UTP25, UTP25 small subunit processor component, Chlorocebus sabaeus [A0A0D9RRX4]

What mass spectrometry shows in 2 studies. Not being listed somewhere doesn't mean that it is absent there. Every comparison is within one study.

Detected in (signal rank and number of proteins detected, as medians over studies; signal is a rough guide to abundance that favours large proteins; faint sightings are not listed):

- Vero E6 cells (Chlorocebus sabaeus with Severe acute respiratory syndrome coronavirus 2): rank 3900 of 6100 (1 study)
- COS-7 cells: rank 4700 of 7900 (1 study)
- Vero E6 cells: rank 4200 of 6100 (1 study)